Formamidase (amiF) in Helicobacter pylori

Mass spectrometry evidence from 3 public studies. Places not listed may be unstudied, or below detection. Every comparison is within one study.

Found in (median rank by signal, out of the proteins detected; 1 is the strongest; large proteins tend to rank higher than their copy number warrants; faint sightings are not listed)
- cultured cells: rank 540 of 1100 (3 studies, 390 to 740)

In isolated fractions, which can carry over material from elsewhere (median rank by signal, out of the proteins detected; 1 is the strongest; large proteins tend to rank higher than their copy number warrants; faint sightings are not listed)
- cultured cells, shaving supernatant: rank 240 of 800 (1 study)

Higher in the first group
- luteolin (32 ug/ml, 24 h) vs DMSO, in Helicobacter pylori ATCC 43504 cultures: 1.6-fold (n=3)

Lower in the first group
- trypsin shaving vs no trypsin, 10 min, unfixed cells, in shaving supernatant of live Helicobacter pylori strain J99 cells: 1.8-fold (n=4)
- trypsin shaving vs no trypsin, 20 min, unfixed cells, in shaving supernatant of live Helicobacter pylori strain J99 cells: 2.2-fold (n=4)
- trypsin shaving vs no trypsin, 30 min, unfixed cells, in shaving supernatant of live Helicobacter pylori strain J99 cells: 1.9-fold (n=4)